Kidney versus brain proteome in mice colonized with a human gut microbiota (1 to 389 of 7399)

Germ-free C57BL/6 mice were colonized by oral gavage with stool from a human donor and kept for two weeks. Kidney and brain were then taken from the same animals, and whole-tissue proteins were digested, labelled with isobaric tandem mass tags and quantified together. This page compares the kidney proteome with that of brain.

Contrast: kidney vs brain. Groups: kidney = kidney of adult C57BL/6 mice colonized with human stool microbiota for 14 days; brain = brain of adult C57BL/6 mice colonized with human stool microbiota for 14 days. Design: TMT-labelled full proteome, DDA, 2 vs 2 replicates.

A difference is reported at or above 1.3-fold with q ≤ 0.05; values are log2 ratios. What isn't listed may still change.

Of 10973 proteins compared, 3612 were higher and 3787 lower in “kidney” than in “brain”.

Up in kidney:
gene	protein	log2_ratio	replicates_agreeing	q
Acy3	N-acyl-aromatic-L-amino acid amidohydrolase (carboxylate-forming)	+4.8	2/2	4e-05
S100g	Protein S100-G	+4.7	2/2	3e-05
Acsm2	Acyl-coenzyme A synthetase ACSM2, mitochondrial	+4.6	2/2	3e-05
Akr1c21	Aldo-keto reductase family 1 member C21	+4.3	2/2	3e-05
Fxyd2	Sodium/potassium-transporting ATPase subunit gamma	+4.3	2/2	3e-05
Cdh16	Cadherin-16	+4.2	2/2	3e-05
Gpx3	Glutathione peroxidase 3	+4.1	2/2	3e-05
Slc22a22	Solute carrier family 22 member 22	+4.1	2/2	3e-05
Nudt19	Acyl-coenzyme A diphosphatase NUDT19	+4.1	2/2	3e-05
Ldhd	Probable D-lactate dehydrogenase, mitochondrial	+4.0	2/2	3e-05
Cyp4b1	Cytochrome P450 4B1	+4.0	2/2	3e-05
Slc22a2	Solute carrier family 22 member 2	+4.0	2/2	3e-05
Aqp1	Aquaporin-1	+4.0	2/2	3e-05
Hsd11b2	11-beta-hydroxysteroid dehydrogenase type 2	+3.9	2/2	3e-05
Gatm	Glycine amidinotransferase, mitochondrial	+3.9	2/2	3e-05
Fam151a	Protein FAM151A	+3.9	2/2	3e-05
Tmigd1	Transmembrane and immunoglobulin domain-containing protein 1	+3.9	2/2	4e-05
Gsta5	Glutathione S-transferase	+3.9	2/2	3e-05
Ehhadh	Peroxisomal bifunctional enzyme	+3.8	2/2	3e-05
Mep1a	Meprin A subunit alpha	+3.8	2/2	3e-05
Ctsh	Pro-cathepsin H	+3.8	2/2	4e-05
Slc22a5	Organic cation/carnitine transporter 2	+3.8	2/2	3e-05
Ggt1	Glutathione hydrolase 1 proenzyme	+3.7	2/2	3e-05
Slc13a1	Solute carrier family 13 member 1	+3.7	2/2	3e-05
Hoga1	4-hydroxy-2-oxoglutarate aldolase, mitochondrial	+3.7	2/2	0.0002
Pecr	Peroxisomal trans-2-enoyl-CoA reductase	+3.7	2/2	3e-05
Mfsd4b1	Sodium-dependent glucose transporter 1A	+3.7	2/2	8e-05
Mpv17l	Mpv17-like protein	+3.7	2/2	3e-05
Acsm3	Acyl-coenzyme A synthetase ACSM3, mitochondrial	+3.7	2/2	3e-05
Ugt3a2	UDP-glucuronosyltransferase 3A2	+3.7	2/2	3e-05
Crot	Peroxisomal carnitine O-octanoyltransferase	+3.6	2/2	3e-05
Bdh2	Dehydrogenase/reductase SDR family member 6	+3.6	2/2	3e-05
Pdzk1	Na(+)/H(+) exchange regulatory cofactor NHE-RF3	+3.6	2/2	3e-05
Lrp2	Low-density lipoprotein receptor-related protein 2	+3.6	2/2	3e-05
Slc47a1	Multidrug and toxin extrusion protein 1	+3.5	2/2	3e-05
Spink1	Serine protease inhibitor Kazal-type 1	+3.5	2/2	3e-05
Cd36	Platelet glycoprotein 4	+3.5	2/2	3e-05
Slc27a2	Long-chain fatty acid transport protein 2	+3.5	2/2	3e-05
Dnase1	Deoxyribonuclease-1	+3.5	2/2	3e-05
Pipox	Peroxisomal sarcosine oxidase	+3.5	2/2	3e-05
Slc12a3	Solute carrier family 12 member 3	+3.5	2/2	3e-05
Slc67a1	Solute carrier family 22 member 18	+3.5	2/2	3e-05
Q91V76	Ester hydrolase C11orf54 homolog	+3.4	2/2	3e-05
Clrn3	Clarin-3	+3.4	2/2	3e-05
Pck1	Phosphoenolpyruvate carboxykinase, cytosolic [GTP]	+3.4	2/2	3e-05
Acadm	Medium-chain specific acyl-CoA dehydrogenase, mitochondrial	+3.4	2/2	3e-05
Khk	Ketohexokinase	+3.4	2/2	0.0001
Napsa	Napsin-A	+3.4	2/2	3e-05
Aadat	Kynurenine/alpha-aminoadipate aminotransferase, mitochondrial	+3.4	2/2	3e-05
Cryl1	Lambda-crystallin homolog	+3.4	2/2	3e-05
Mep1b	Meprin A subunit beta	+3.4	2/2	3e-05
Slc5a1	Sodium/glucose cotransporter 1	+3.4	2/2	4e-05
Keg1	Glycine N-acyltransferase-like protein Keg1	+3.4	2/2	3e-05
Ren1	Renin-1	+3.4	2/2	4e-05
Ces2c	Acylcarnitine hydrolase	+3.4	2/2	3e-05
Slc5a10	Sodium/mannose cotransporter SLC5A10	+3.4	2/2	3e-05
Slc3a1	Amino acid transporter heavy chain SLC3A1	+3.4	2/2	3e-05
Pdzk1ip1	PDZK1-interacting protein 1	+3.4	2/2	3e-05
Mfsd4b5	Major facilitator superfamily domain-containing 4B5	+3.4	2/2	3e-05
Slc6a19	Sodium-dependent neutral amino acid transporter B(0)AT1	+3.3	2/2	3e-05
Vil1	Villin-1	+3.3	2/2	3e-05
Akr1a1	Aldo-keto reductase family 1 member A1	+3.3	2/2	3e-05
Slc5a2	Sodium/glucose cotransporter 2	+3.3	2/2	3e-05
Dhrs4	Dehydrogenase/reductase SDR family member 4	+3.3	2/2	3e-05
Slc22a6	Solute carrier family 22 member 6	+3.3	2/2	3e-05
Amacr	Alpha-methylacyl-CoA racemase	+3.3	2/2	3e-05
Cyp2a4	Cytochrome P450 2A4	+3.3	2/2	4e-05
Lactb2	Endoribonuclease LACTB2	+3.3	2/2	3e-05
Gipc2	PDZ domain-containing protein GIPC2	+3.3	2/2	3e-05
Slc22a7	Solute carrier family 22 member 7	+3.3	2/2	3e-05
Acox3	Peroxisomal acyl-coenzyme A oxidase 3	+3.2	2/2	3e-05
Dab2	Disabled homolog 2	+3.2	2/2	3e-05
Slc51b	Organic solute transporter subunit beta	+3.2	2/2	3e-05
Crb3	Protein crumbs homolog 3	+3.2	2/2	3e-05
Slc34a1	Sodium-dependent phosphate transport protein 2A	+3.2	2/2	3e-05
Slc23a1	Solute carrier family 23 member 1	+3.2	2/2	3e-05
Slc22a28	Predicted gene, EG434674	+3.2	2/2	3e-05
Acox1	Peroxisomal acyl-coenzyme A oxidase 1	+3.2	2/2	0.0001
Tspan8	Tetraspanin-8	+3.2	2/2	3e-05
Glod5	Glyoxalase domain-containing protein 5	+3.1	2/2	3e-05
Glyat	Glycine N-acyltransferase	+3.1	2/2	5e-05
Umod	Uromodulin	+3.1	2/2	0.0001
Slc5a9	Sodium/glucose cotransporter 4	+3.1	2/2	4e-05
Ces1f	Carboxylesterase 1F	+3.1	2/2	7e-05
Pter	N-acetyltaurine hydrolase	+3.1	2/2	3e-05
Hoxd8	Homeobox protein Hox-D8	+3.1	2/2	3e-05
Muc1	Mucin-1	+3.1	2/2	6e-05
Clic5	Chloride intracellular channel protein 5	+3.1	2/2	3e-05
Slc12a1	Solute carrier family 12 member 1	+3.1	2/2	3e-05
Dao	D-amino-acid oxidase	+3.1	2/2	3e-05
Abhd14b	Putative protein-lysine deacylase ABHD14B	+3.1	2/2	6e-05
Anks4b	Ankyrin repeat and SAM domain-containing protein 4B	+3.1	2/2	3e-05
Lad1	Ladinin-1	+3.1	2/2	3e-05
Nccrp1	F-box only protein 50	+3.1	2/2	3e-05
Slc5a8	Sodium-coupled monocarboxylate transporter 1	+3.1	2/2	3e-05
Hao2	2-Hydroxyacid oxidase 2	+3.1	2/2	0.0001
Chdh	Choline dehydrogenase, mitochondrial	+3.1	2/2	3e-05
Treh	Trehalase	+3.1	2/2	3e-05
Plvap	Plasmalemma vesicle-associated protein	+3.0	2/2	3e-05
Slc22a12	Solute carrier family 22 member 12	+3.0	2/2	3e-05
Krt7	Keratin, type II cytoskeletal 7	+3.0	2/2	3e-05
Gcnt1	Beta-1,3-galactosyl-O-glycosyl-glycoprotein beta-1,6-N-acetylglucosaminyltransferase	+3.0	2/2	3e-05
Asb9	Ankyrin repeat and SOCS box protein 9	+3.0	2/2	3e-05
Nat8f1	N-acetyltransferase 8F1	+3.0	2/2	4e-05
Slc5a12	Sodium-coupled monocarboxylate transporter 2	+3.0	2/2	3e-05
Anpep	Aminopeptidase N	+3.0	2/2	3e-05
Tinag	Tubulo-interstitial nephritis antigen	+3.0	2/2	0.0002
Slc26a4	Pendrin	+3.0	2/2	3e-05
Suclg2	Succinate--CoA ligase [GDP-forming] subunit beta, mitochondrial	+3.0	2/2	3e-05
G6pc1	Glucose-6-phosphatase catalytic subunit 1	+3.0	2/2	7e-05
Hsd3b2	3 beta-hydroxysteroid dehydrogenase/Delta 5-->4-isomerase type 2	+3.0	2/2	3e-05
Slc22a8	Organic anion transporter 3	+3.0	2/2	3e-05
Sult1d1	Sulfotransferase 1 family member D1	+3.0	2/2	3e-05
Eci3	Enoyl-CoA delta isomerase 3, peroxisomal	+3.0	2/2	3e-05
Mogat1	2-acylglycerol O-acyltransferase 1	+3.0	2/2	3e-05
Slc4a9	Anion exchange protein 4	+2.9	2/2	5e-05
Abcg2	Broad substrate specificity ATP-binding cassette transporter ABCG2	+2.9	2/2	3e-05
Hadh	Hydroxyacyl-coenzyme A dehydrogenase, mitochondrial	+2.9	2/2	4e-05
Gm2a	Ganglioside GM2 activator	+2.9	2/2	3e-05
Xylb	Xylulose kinase	+2.9	2/2	3e-05
Fmo2	Dimethylaniline monooxygenase [N-oxide-forming] 2	+2.9	2/2	5e-05
Pxmp4	Peroxisomal membrane protein 4	+2.9	2/2	3e-05
Cat	Catalase	+2.9	2/2	0.0001
Tead4	Transcriptional enhancer factor TEF-3	+2.9	2/2	4e-05
Atp6v0a4	V-type proton ATPase 116 kDa subunit a 4	+2.9	2/2	3e-05
Ca12	Carbonic anhydrase 12	+2.9	2/2	3e-05
Thnsl2	Threonine synthase-like 2	+2.9	2/2	3e-05
Slc39a5	Zinc transporter ZIP5	+2.9	2/2	0.0002
Cda	Cytidine deaminase	+2.9	2/2	3e-05
Slco4c1	Solute carrier organic anion transporter family member 4C1	+2.9	2/2	7e-05
Slc10a2	Ileal sodium/bile acid cotransporter	+2.9	2/2	3e-05
Slc6a18	Sodium-dependent neutral amino acid transporter B(0)AT3	+2.9	2/2	3e-05
Miox	Inositol oxygenase	+2.9	2/2	3e-05
Idh2	Isocitrate dehydrogenase [NADP], mitochondrial	+2.9	2/2	3e-05
Slc34a3	Sodium-dependent phosphate transport protein 2C	+2.9	2/2	7e-05
Hykk	Hydroxylysine kinase	+2.8	2/2	3e-05
Calml4	Calmodulin-like protein 4	+2.8	2/2	3e-05
Slc13a3	Na(+)/dicarboxylate cotransporter 3	+2.8	2/2	3e-05
Aldh6a1	Methylmalonate-semialdehyde/malonate-semialdehyde dehydrogenase [acylating], mitochondrial	+2.8	2/2	3e-05
Nat8f7	N-acetyltransferase family 8 member 7	+2.8	2/2	3e-05
Smpdl3a	Cyclic GMP-AMP phosphodiesterase SMPDL3A	+2.8	2/2	3e-05
Prelid2	PRELI domain-containing protein 2	+2.8	2/2	5e-05
Acads	Short-chain specific acyl-CoA dehydrogenase, mitochondrial	+2.8	2/2	6e-05
Misp3	MISP family member 3	+2.8	2/2	3e-05
Slc22a13	Solute carrier family 22 member 13	+2.8	2/2	4e-05
Adhfe1	Hydroxyacid-oxoacid transhydrogenase, mitochondrial	+2.8	2/2	3e-05
Mme	Neprilysin	+2.8	2/2	3e-05
Akr1c14	3-alpha-hydroxysteroid dehydrogenase type 1	+2.8	2/2	0.0001
Cpt1b	Carnitine O-palmitoyltransferase 1, muscle isoform	+2.8	2/2	3e-05
Acmsd	2-amino-3-carboxymuconate-6-semialdehyde decarboxylase	+2.8	2/2	3e-05
Dnajc12	DnaJ homolog subfamily C member 12	+2.7	2/2	3e-05
Clcnkb	Chloride channel protein ClC-Kb	+2.7	2/2	3e-05
Gprc5c	G-protein coupled receptor family C group 5 member C	+2.7	2/2	3e-05
Cryz	Quinone oxidoreductase	+2.7	2/2	3e-05
Ush1c	Harmonin	+2.7	2/2	3e-05
Acad12	Acyl-Coenzyme A dehydrogenase family, member 12	+2.7	2/2	3e-05
Slc2a2	Solute carrier family 2, facilitated glucose transporter member 2	+2.7	2/2	0.0001
Cmtm6	CKLF-like MARVEL transmembrane domain-containing protein 6	+2.7	2/2	4e-05
Glb1l	Beta-galactosidase-1-like protein	+2.7	2/2	3e-05
Inmt	Indolethylamine N-methyltransferase	+2.7	2/2	0.0002
Fbp2	Fructose-1,6-bisphosphatase isozyme 2	+2.7	2/2	3e-05
Atp6v1c2	V-type proton ATPase subunit C 2	+2.7	2/2	3e-05
Acnat1	Acyl-coenzyme A amino acid N-acyltransferase 1	+2.7	2/2	4e-05
Pcbd1	Pterin-4-alpha-carbinolamine dehydratase	+2.7	2/2	9e-05
Cdhr5	Cadherin-related family member 5	+2.7	2/2	3e-05
Fbp1	Fructose-1,6-bisphosphatase 1	+2.7	2/2	0.0001
Scin	Scinderin	+2.7	2/2	3e-05
Col4a3	Collagen alpha-3(IV) chain	+2.7	2/2	3e-05
Slc5a11	Sodium/myo-inositol cotransporter 2	+2.7	2/2	4e-05
Acad11	Acyl-CoA dehydrogenase family member 11	+2.7	2/2	5e-05
Entpd5	Ectonucleoside triphosphate diphosphohydrolase 5	+2.7	2/2	3e-05
Gstt2	Glutathione S-transferase theta-2	+2.7	2/2	3e-05
Echdc2	Enoyl-CoA hydratase domain-containing protein 2, mitochondrial	+2.7	2/2	3e-05
Rida	2-iminobutanoate/2-iminopropanoate deaminase	+2.7	2/2	5e-05
Tpk1	Thiamine pyrophosphokinase 1	+2.6	2/2	3e-05
Bsnd	Barttin	+2.6	2/2	3e-05
Neu1	Sialidase-1	+2.6	2/2	3e-05
Acss1	Acetyl-coenzyme A synthetase 2-like, mitochondrial	+2.6	2/2	3e-05
Mettl7a1	Methyltransferase-like 7A1	+2.6	2/2	3e-05
Gss	Glutathione synthetase	+2.6	2/2	3e-05
Gas2	Growth arrest-specific protein 2	+2.6	2/2	3e-05
Slc16a12	Monocarboxylate transporter 12	+2.6	2/2	3e-05
Slc44a4	Choline transporter-like protein 4	+2.6	2/2	0.0002
Sugct	Succinyl-CoA:glutarate CoA-transferase	+2.6	2/2	3e-05
Amn	Protein amnionless	+2.6	2/2	3e-05
Tmem176a	Transmembrane protein 176A	+2.6	2/2	0.0001
Atp11a	Phospholipid-transporting ATPase IH	+2.6	2/2	3e-05
Slc28a1	Sodium/nucleoside cotransporter 1	+2.6	2/2	7e-05
Kcnj1	ATP-sensitive inward rectifier potassium channel 1	+2.6	2/2	3e-05
Lypla1	Acyl-protein thioesterase 1	+2.6	2/2	3e-05
Acad10	Acyl-CoA dehydrogenase family member 10	+2.6	2/2	3e-05
Cryzl2	Quinone oxidoreductase-like protein 2	+2.6	2/2	3e-05
Pyroxd2	Pyridine nucleotide-disulfide oxidoreductase domain-containing protein 2	+2.6	2/2	3e-05
Ace2	Angiotensin-converting enzyme 2	+2.5	2/2	3e-05

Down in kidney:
symbol	protein_name	log2_ratio	replicates_agreeing	q
Ly6h	Lymphocyte antigen 6H	-5.2	2/2	0.0002
Prr7	Proline-rich protein 7	-4.7	2/2	3e-05
Basp1	Brain acid soluble protein 1	-4.4	2/2	3e-05
Gng7	Guanine nucleotide-binding protein G(I)/G(S)/G(O) subunit gamma-7	-4.4	2/2	3e-05
Gap43	Neuromodulin	-4.4	2/2	3e-05
Tspan7	Tetraspanin-7	-4.4	2/2	3e-05
Syp	Synaptophysin	-4.3	2/2	3e-05
Nrgn	Neurogranin	-4.2	2/2	3e-05
Tppp	Tubulin polymerization-promoting protein	-4.2	2/2	3e-05
Nefl	Neurofilament light polypeptide	-4.1	2/2	3e-05
Vamp1	Vesicle-associated membrane protein 1	-4.1	2/2	3e-05
Sncb	Beta-synuclein	-4.1	2/2	3e-05
Tspan2	Tetraspanin-2	-4.1	2/2	7e-05
Plp1	Myelin proteolipid protein	-4.1	2/2	3e-05
Camk2a	Calcium/calmodulin-dependent protein kinase type II subunit alpha	-4.1	2/2	3e-05
Slc1a3	Excitatory amino acid transporter 1	-4.0	2/2	3e-05
Syt13	Synaptotagmin-13	-4.0	2/2	0.0001
Slc6a11	Sodium- and chloride-dependent GABA transporter 3	-4.0	2/2	3e-05
Spock1	Testican-1	-4.0	2/2	3e-05
Cend1	Cell cycle exit and neuronal differentiation protein 1	-4.0	2/2	3e-05
Slc2a3	Solute carrier family 2, facilitated glucose transporter member 3	-4.0	2/2	3e-05
Ntm	Neurotrimin	-3.9	2/2	3e-05
Sv2a	Synaptic vesicle glycoprotein 2A	-3.9	2/2	3e-05
Pcp4	Calmodulin regulator protein PCP4	-3.9	2/2	3e-05
Cnp	2',3'-cyclic-nucleotide 3'-phosphodiesterase	-3.9	2/2	3e-05
Pcsk1n	ProSAAS	-3.9	2/2	3e-05
Cadm2	Cell adhesion molecule 2	-3.9	2/2	3e-05
Syt1	Synaptotagmin-1	-3.9	2/2	3e-05
Mbp	Myelin basic protein	-3.9	2/2	3e-05
Ptn	Pleiotrophin	-3.9	2/2	3e-05
Sv2b	Synaptic vesicle glycoprotein 2B	-3.9	2/2	3e-05
Fxyd7	FXYD domain-containing ion transport regulator 7	-3.9	2/2	3e-05
Gabrg2	Gamma-aminobutyric acid receptor subunit gamma-2	-3.9	2/2	3e-05
Fbxo2	F-box only protein 2	-3.8	2/2	3e-05
Samd12	Sterile alpha motif domain-containing protein 12	-3.8	2/2	3e-05
Prrt2	Proline-rich transmembrane protein 2	-3.8	2/2	3e-05
Atp1a3	Sodium/potassium-transporting ATPase subunit alpha-3	-3.8	2/2	3e-05
Amph	Amphiphysin	-3.8	2/2	3e-05
Marchf9	E3 ubiquitin-protein ligase MARCHF9	-3.8	2/2	3e-05
Ina	Alpha-internexin	-3.8	2/2	3e-05
Eno2	Gamma-enolase	-3.8	2/2	3e-05
Syn1	Synapsin-1	-3.8	2/2	3e-05
Ckb	Creatine kinase B-type	-3.7	2/2	3e-05
Tceal5	Transcription elongation factor A protein-like 5	-3.7	2/2	3e-05
Cnrip1	CB1 cannabinoid receptor-interacting protein 1	-3.7	2/2	3e-05
Cplx1	Complexin-1	-3.7	2/2	3e-05
Gad2	Glutamate decarboxylase 2	-3.7	2/2	3e-05
Nefm	Neurofilament medium polypeptide	-3.7	2/2	3e-05
Stx1b	Syntaxin-1B	-3.7	2/2	3e-05
Camkv	CaM kinase-like vesicle-associated protein	-3.7	2/2	3e-05
Elavl2	ELAV-like protein 2	-3.7	2/2	3e-05
Mog	Myelin-oligodendrocyte glycoprotein	-3.7	2/2	3e-05
Calb2	Calretinin	-3.7	2/2	3e-05
Tceal3	Transcription elongation factor A protein-like 3	-3.7	2/2	3e-05
Uchl1	Ubiquitin carboxyl-terminal hydrolase isozyme L1	-3.7	2/2	3e-05
Nlgn3	Neuroligin-3	-3.7	2/2	3e-05
Slc17a7	Vesicular glutamate transporter 1	-3.7	2/2	3e-05
Nefh	Neurofilament heavy polypeptide	-3.7	2/2	3e-05
Camk2b	Calcium/calmodulin-dependent protein kinase type II subunit beta	-3.6	2/2	3e-05
Stxbp1	Syntaxin-binding protein 1	-3.6	2/2	3e-05
Gabra1	Gamma-aminobutyric acid receptor subunit alpha-1	-3.6	2/2	3e-05
Hpcal4	Hippocalcin-like protein 4	-3.6	2/2	3e-05
Crmp1	Dihydropyrimidinase-related protein 1	-3.6	2/2	3e-05
Atp6v1g2	V-type proton ATPase subunit G 2	-3.6	2/2	3e-05
Grm1	Metabotropic glutamate receptor 1	-3.6	2/2	3e-05
Slc12a5	Solute carrier family 12 member 5	-3.6	2/2	3e-05
Chrm1	Muscarinic acetylcholine receptor M1	-3.6	2/2	3e-05
Gng4	Guanine nucleotide-binding protein G(I)/G(S)/G(O) subunit gamma-4	-3.6	2/2	3e-05
Chrm2	Muscarinic acetylcholine receptor M2	-3.6	2/2	3e-05
Vat1l	Synaptic vesicle membrane protein VAT-1 homolog-like	-3.5	2/2	3e-05
Aldoc	Fructose-bisphosphate aldolase C	-3.5	2/2	3e-05
Pdxp	Chronophin	-3.5	2/2	3e-05
Snca	Alpha-synuclein	-3.5	2/2	3e-05
Prnp	Major prion protein	-3.5	2/2	4e-05
Scn2b	Sodium channel regulatory subunit beta-2	-3.5	2/2	3e-05
Syt2	Synaptotagmin-2	-3.5	2/2	3e-05
Atp1a2	Sodium/potassium-transporting ATPase subunit alpha-2	-3.5	2/2	3e-05
Atp1b2	Sodium/potassium-transporting ATPase subunit beta-2	-3.5	2/2	3e-05
Plcxd3	PI-PLC X domain-containing protein 3	-3.5	2/2	3e-05
Cspg5	Chondroitin sulfate proteoglycan 5	-3.5	2/2	3e-05
Mlc1	Membrane protein MLC1	-3.5	2/2	3e-05
Map1lc3b	Microtubule-associated protein 1 light chain 3 beta	-3.5	2/2	3e-05
Phf24	PHD finger protein 24	-3.5	2/2	3e-05
Eef1a2	Elongation factor 1-alpha 2	-3.5	2/2	3e-05
Ncam1	Neural cell adhesion molecule 1	-3.5	2/2	3e-05
Ca8	Carbonic anhydrase-related protein	-3.5	2/2	3e-05
Pacsin1	Protein kinase C and casein kinase substrate in neurons protein 1	-3.5	2/2	3e-05
Slc7a11	Cystine/glutamate transporter	-3.5	2/2	3e-05
Olfm1	Noelin	-3.5	2/2	3e-05
Vamp2	Vesicle-associated membrane protein 2	-3.4	2/2	3e-05
Napb	Beta-soluble NSF attachment protein	-3.4	2/2	3e-05
Map2	Microtubule-associated protein 2	-3.4	2/2	3e-05
Syt7	Synaptotagmin-7	-3.4	2/2	3e-05
Rap2b	Ras-related protein Rap-2b	-3.4	2/2	3e-05
Snap91	Clathrin coat assembly protein AP180	-3.4	2/2	3e-05
Hpca	Neuron-specific calcium-binding protein hippocalcin	-3.4	2/2	3e-05
Rab3b	Ras-related protein Rab-3B	-3.4	2/2	3e-05
Ppp3r1	Calcineurin subunit B type 1	-3.4	2/2	3e-05
Map1a	Microtubule-associated protein 1A	-3.4	2/2	3e-05
Rab15	Ras-related protein Rab-15	-3.4	2/2	3e-05
Rab3a	Ras-related protein Rab-3A	-3.4	2/2	3e-05
Stradb	STE20-related kinase adapter protein beta	-3.4	2/2	3e-05
Ttc9b	Tetratricopeptide repeat protein 9B	-3.4	2/2	3e-05
Dpysl2	Dihydropyrimidinase-related protein 2	-3.4	2/2	3e-05
Gabrb2	Gamma-aminobutyric acid receptor subunit beta-2	-3.4	2/2	3e-05
Bcas1	Breast carcinoma-amplified sequence 1 homolog	-3.4	2/2	3e-05
Nxph1	Neurexophilin-1	-3.4	2/2	3e-05
Negr1	Neuronal growth regulator 1	-3.3	2/2	3e-05
Ppp3ca	Protein phosphatase 3 catalytic subunit alpha	-3.3	2/2	3e-05
Slc6a1	Sodium- and chloride-dependent GABA transporter 1	-3.3	2/2	3e-05
Gfap	Glial fibrillary acidic protein	-3.3	2/2	3e-05
Ncam2	Neural cell adhesion molecule 2	-3.3	2/2	3e-05
Syn2	Synapsin-2	-3.3	2/2	3e-05
Nlgn1	Neuroligin-1	-3.3	2/2	3e-05
Septin5	Septin-5	-3.3	2/2	3e-05
Dync1i1	Cytoplasmic dynein 1 intermediate chain 1	-3.3	2/2	3e-05
Ptprz1	Receptor-type tyrosine-protein phosphatase zeta	-3.3	2/2	3e-05
Dnm1	Dynamin-1	-3.3	2/2	3e-05
Necab1	N-terminal EF-hand calcium-binding protein 1	-3.3	2/2	3e-05
Kcna2	Potassium voltage-gated channel subfamily A member 2	-3.3	2/2	3e-05
Syt12	Synaptotagmin-12	-3.3	2/2	3e-05
Slc13a5	Na(+)/citrate cotransporter	-3.3	2/2	3e-05
Snap25	Synaptosomal-associated protein 25	-3.3	2/2	3e-05
Map6	Microtubule-associated protein 6	-3.3	2/2	3e-05
Omp	Olfactory marker protein	-3.3	2/2	0.0002
Slc30a3	Probable proton-coupled zinc antiporter SLC30A3	-3.3	2/2	3e-05
Smim18	Small integral membrane protein 18	-3.3	2/2	3e-05
Sparcl1	SPARC-like protein 1	-3.3	2/2	3e-05
Lbhd2	LBH domain-containing 2	-3.3	2/2	3e-05
Prelid3a	PRELI domain containing protein 3A	-3.2	2/2	3e-05
Map6d1	MAP6 domain-containing protein 1	-3.2	2/2	3e-05
Gng13	Guanine nucleotide-binding protein G(I)/G(S)/G(O) subunit gamma-13	-3.2	2/2	3e-05
Pcp4l1	Purkinje cell protein 4-like protein 1	-3.2	2/2	7e-05
Tppp3	Tubulin polymerization-promoting protein family member 3	-3.2	2/2	3e-05
Ndrg4	Protein NDRG4	-3.2	2/2	3e-05
Atp2b2	Plasma membrane calcium-transporting ATPase 2	-3.2	2/2	3e-05
Prkcg	Protein kinase C gamma type	-3.2	2/2	3e-05
Elavl3	ELAV-like protein 3	-3.2	2/2	3e-05
Kcnab2	Voltage-gated potassium channel subunit beta-2	-3.2	2/2	3e-05
Sh3gl2	Endophilin-A1	-3.2	2/2	3e-05
Map1b	Microtubule-associated protein 1B	-3.2	2/2	3e-05
H2bc26	Histone H2B type 3-B	-3.2	2/2	3e-05
Mtmr7	Phosphatidylinositol-3-phosphate phosphatase MTMR7	-3.2	2/2	3e-05
Nfasc	Neurofascin	-3.2	2/2	3e-05
Cldn11	Claudin-11	-3.2	2/2	3e-05
Cadps	Calcium-dependent secretion activator 1	-3.2	2/2	3e-05
Rbfox3	RNA binding protein fox-1 homolog 3	-3.2	2/2	3e-05
Gng3	Guanine nucleotide-binding protein G(I)/G(S)/G(O) subunit gamma-3	-3.2	2/2	3e-05
Slc24a4	Sodium/potassium/calcium exchanger 4	-3.2	2/2	3e-05
Sez6	Seizure protein 6	-3.1	2/2	3e-05
Tmem178b	Transmembrane protein 178B	-3.1	2/2	3e-05
Celf4	CUGBP Elav-like family member 4	-3.1	2/2	3e-05
Gng2	Guanine nucleotide-binding protein G(I)/G(S)/G(O) subunit gamma-2	-3.1	2/2	3e-05
Cntn1	Contactin-1	-3.1	2/2	3e-05
Ticrr	Treslin	-3.1	2/2	3e-05
Pak3	Serine/threonine-protein kinase PAK 3	-3.1	2/2	3e-05
Igsf8	Immunoglobulin superfamily member 8	-3.1	2/2	3e-05
Nlgn2	Neuroligin-2	-3.1	2/2	3e-05
Prkce	Protein kinase C epsilon type	-3.1	2/2	3e-05
Kcnj9	G protein-activated inward rectifier potassium channel 3	-3.1	2/2	3e-05
Slitrk1	SLIT and NTRK-like protein 1	-3.1	2/2	3e-05
Celf3	CUGBP Elav-like family member 3	-3.1	2/2	3e-05
Akap5	A-kinase anchor protein 5	-3.1	2/2	3e-05
Tagln3	Transgelin-3	-3.1	2/2	3e-05
P0C913	Overexpressed in colon carcinoma 1 protein homolog	-3.1	2/2	3e-05
Cpne7	Copine-7	-3.1	2/2	3e-05
Agap2	Arf-GAP with GTPase, ANK repeat and PH domain-containing protein 2	-3.1	2/2	3e-05
Gnb5	Guanine nucleotide-binding protein subunit beta-5	-3.1	2/2	3e-05
Gad1	Glutamate decarboxylase 1	-3.1	2/2	3e-05
Cers1	Ceramide synthase 1	-3.1	2/2	3e-05
Sox21	Transcription factor SOX-21	-3.1	2/2	3e-05
Vstm2a	V-set and transmembrane domain-containing protein 2A	-3.1	2/2	3e-05
Gabrb1	Gamma-aminobutyric acid receptor subunit beta-1	-3.1	2/2	3e-05
Ncdn	Neurochondrin	-3.0	2/2	3e-05
Oxr1	Oxidation resistance protein 1	-3.0	2/2	3e-05
Rims4	Regulating synaptic membrane exocytosis protein 4	-3.0	2/2	3e-05
Scamp5	Secretory carrier-associated membrane protein 5	-3.0	2/2	3e-05
Cbln2	Cerebellin-2	-3.0	2/2	3e-05
Cplx3	Complexin-3	-3.0	2/2	3e-05
Gdap1	Ganglioside-induced differentiation-associated protein 1	-3.0	2/2	3e-05
Scrn1	Secernin-1	-3.0	2/2	3e-05
Rgs8	Regulator of G-protein signaling 8	-3.0	2/2	3e-05
Sirt2	NAD-dependent protein deacetylase sirtuin-2	-3.0	2/2	3e-05
Gnao1	Guanine nucleotide-binding protein G(o) subunit alpha	-3.0	2/2	3e-05
Lysmd2	LysM and putative peptidoglycan-binding domain-containing protein 2	-3.0	2/2	3e-05
Asrgl1	Isoaspartyl peptidase/L-asparaginase	-3.0	2/2	3e-05
Gjc3	Gap junction gamma-3 protein	-3.0	2/2	3e-05
Nipa1	Magnesium transporter NIPA1	-3.0	2/2	3e-05
Pkia	cAMP-dependent protein kinase inhibitor alpha	-3.0	2/2	3e-05
Scn3b	Sodium channel regulatory subunit beta-3	-3.0	2/2	3e-05
Slc35g2	Solute carrier family 35 member G2	-3.0	2/2	3e-05
Opcml	Opioid-binding protein/cell adhesion molecule-like	-3.0	2/2	3e-05
Nptn	Neuroplastin	-3.0	2/2	3e-05
Prkcb	Protein kinase C beta type	-3.0	2/2	3e-05
Gabrg3	Gamma-aminobutyric acid receptor subunit gamma-3	-3.0	2/2	3e-05

Kidney tubule proteins lead the kidney side: transporters such as Slc22a2, Slc13a1 and Aqp1, the Na/K-ATPase gamma subunit Fxyd2, Cdh16, Hsd11b2 and the brush-border protease Mep1a. The brain side is dominated by synaptic proteins (Syp, Sv2a, Syt1), neuronal growth and signalling proteins (Gap43, Basp1, Nrgn, Camk2a) and myelin components (Mbp, Plp1, Cnp). Isobaric tagging compresses large ratios, so the true differences between the tissues are probably larger than reported.